## Trypanosoma cruzi TCDM_00071 (Uncharacterized protein) [V5C2Q3]

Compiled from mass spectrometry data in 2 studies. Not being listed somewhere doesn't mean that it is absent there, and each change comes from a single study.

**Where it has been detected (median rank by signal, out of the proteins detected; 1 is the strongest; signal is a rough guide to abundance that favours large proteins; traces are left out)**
- cultured cells | no. 2100 of 3700 (1 study)
- cultured cells (Trypanosoma cruzi with Rattus norvegicus) | no. 2200 of 3100 (1 study)

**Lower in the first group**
- metacyclic trypomastigotes vs epimastigotes, in Trypanosoma cruzi Sylvio X10 metacyclic trypomastigotes purified from culture vs Trypanosoma cruzi Sylvio X10 epimastigotes from axenic culture: 2.3x (n=4)
- cell-derived trypomastigotes vs epimastigotes, in Trypanosoma cruzi Sylvio X10 cell culture-derived trypomastigotes from infected H9-C2 cardiomyocyte cultures vs Trypanosoma cruzi Sylvio X10 epimastigotes from axenic culture: 1.9x (n=4)